pyrB Aspartate carbamoyltransferase catalytic subunit in Clostridioides difficile

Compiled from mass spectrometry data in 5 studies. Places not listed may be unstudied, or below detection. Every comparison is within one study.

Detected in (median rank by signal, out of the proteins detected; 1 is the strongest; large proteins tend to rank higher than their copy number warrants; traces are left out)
cultured cells — #550 of 1300 (2 studies, 250 to 860)
cultured cells (Clostridioides difficile with Agathobacter rectalis) — #880 of 1700 (1 study)

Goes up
co-culture with Agathobacter rectalis vs mono-culture, in Clostridioides difficile 630 grown anaerobically in mGAM medium: 2-fold (n=4)
spores vs vegetative cells, in spores of Clostridioides difficile 630 vs vegetative cells of Clostridioides difficile 630 grown in culture: 2.2-fold (n=3)

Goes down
co-culture with Bifidobacterium longum (separated by transwell membrane, 10 h) vs monoculture, in Clostridioides difficile ATCC 9689 cells grown in RCM medium in a transwell bottom chamber: 4.6-fold (n=4)